**Hex2Cer 18:2;O2/24:0**

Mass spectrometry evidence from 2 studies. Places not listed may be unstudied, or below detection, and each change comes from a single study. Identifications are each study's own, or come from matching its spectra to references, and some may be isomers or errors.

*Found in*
• subcutaneous adipose tissue (Homo sapiens): 1 study
• visceral adipose tissue (Homo sapiens): 1 study
• kidney (Mus musculus): 1 study

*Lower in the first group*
• obese vs lean, visceral depot [visceral white adipose tissue pools from humans]: 2.3× (n=3)

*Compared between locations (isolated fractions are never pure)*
• visceral vs subcutaneous adipose tissue, lean [Homo sapiens]: 3.4× higher (n=3)